Title: Arabidopsis thaliana CRK3, Cysteine-rich receptor-like protein kinase 3

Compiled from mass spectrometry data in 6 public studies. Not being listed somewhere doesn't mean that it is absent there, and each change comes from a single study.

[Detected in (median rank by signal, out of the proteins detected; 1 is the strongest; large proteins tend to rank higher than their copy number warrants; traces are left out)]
- leaf epidermis	rank 2000 of 3700 (1 study)
- leaf epidermis (Arabidopsis thaliana with Fusarium graminearum)	rank 2200 of 3600 (1 study)
- seed	rank 4500 of 7800 (1 study)

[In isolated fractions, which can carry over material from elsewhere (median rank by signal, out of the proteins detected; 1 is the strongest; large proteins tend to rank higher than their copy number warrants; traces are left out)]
- cultured cells, clathrin-coated vesicles	rank 750 of 3400 (1 study)

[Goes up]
- nitrogen starvation vs control with nitrogen, in Arabidopsis thaliana Col-0 plants: quantified only in nitrogen starvation (n=4)

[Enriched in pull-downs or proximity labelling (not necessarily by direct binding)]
- CASP1-TurboID vs cytosolic TurboID, in streptavidin pull-downs from roots of Arabidopsis thaliana seedlings fed biotin: quantified only in CASP1-TurboID (n=3)
- NRL5-miniTurbo pull-down vs promoter-only YFP-miniTurbo, both under low water potential, in miniTurbo proximity-labelling pull-downs from Arabidopsis thaliana seedlings: quantified only in NRL5 low water potential (n=4)